# stress-induced-phosphoprotein 1 (XP_017267961.1) in Kryptolebias marmoratus

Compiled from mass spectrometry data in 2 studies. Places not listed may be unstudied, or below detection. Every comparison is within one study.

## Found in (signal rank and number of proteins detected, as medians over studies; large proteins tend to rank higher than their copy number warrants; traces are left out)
• forebrain: rank 160 of 1200 (1 study)
• gonad: rank 150 of 370 (1 study)
• liver: rank 320 of 800 (1 study)
• brain: rank 330 of 810 (1 study)